# Slc31a2 – Protein SLC31A2, Mus musculus [Q9CPU9]

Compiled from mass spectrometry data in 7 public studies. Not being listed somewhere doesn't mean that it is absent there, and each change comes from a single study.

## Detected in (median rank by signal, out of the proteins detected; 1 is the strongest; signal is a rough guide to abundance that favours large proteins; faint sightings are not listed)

• bone marrow-derived macrophages	rank 3500 of 6400 (2 studies, 3200 to 3700)

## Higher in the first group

• LPS (10 ng/ml, 24 h) vs untreated — bone marrow-derived macrophages differentiated in vitro with M-CSF from C57BL/6J mice — 2.7x (n=4)
• LPS vs untreated, in ROSA control knockout cells — RAW264.7-Dox-Cas9 mouse macrophage cells with Cas9 induced by doxycycline — 2.5x (n=3)

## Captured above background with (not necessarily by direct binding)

• LysoTag lysosome IP vs mock IP, wild-type VPS35 — anti-HA pull-downs from immortalized mouse embryonic fibroblasts — quantified only in WT lysosome IP (n=6)
• LysoTag lysosome IP vs mock IP, VPS35 D620N — anti-HA pull-downs from immortalized mouse embryonic fibroblasts — quantified only in D620N lysosome IP (n=6)
• LysoTag lysosome IP vs mock IP — anti-HA pull-downs from homozygous VPS35 D620N knock-in mouse embryonic fibroblasts — 9.1x (n=6)
• LysoTag (L+) lysosome IP vs control (L-) IP — lysosome immunoprecipitates from liver of adult mice — 87x (n=3)

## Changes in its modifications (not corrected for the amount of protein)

• S63 phosphorylation (Q9CPU9): chronic insulin vs untreated, both insulin-stimulated — mouse 3T3-L1 adipocytes differentiated in culture — 5.7x lower (n=4)
• S74 phosphorylation (Q9CPU9): JAK2 V617F vs wild-type JAK2, both untreated — mouse Ba/F3 pro-B cells expressing JAK2 — 2.6x higher (n=4)
• S77 phosphorylation (Q9CPU9): MEK inhibitor vs DMSO — mouse Ba/F3 pro-B cells expressing JAK2 V617F — 2x higher (n=4)
• T75 phosphorylation (Q9CPU9): MEK inhibitor vs DMSO — mouse Ba/F3 pro-B cells expressing JAK2 V617F — 2x higher (n=4)
• T75 and/or S77 phosphorylation (Q9CPU9): JAK2 V617F vs wild-type JAK2, both untreated — mouse Ba/F3 pro-B cells expressing JAK2 — 2.6x higher (n=4)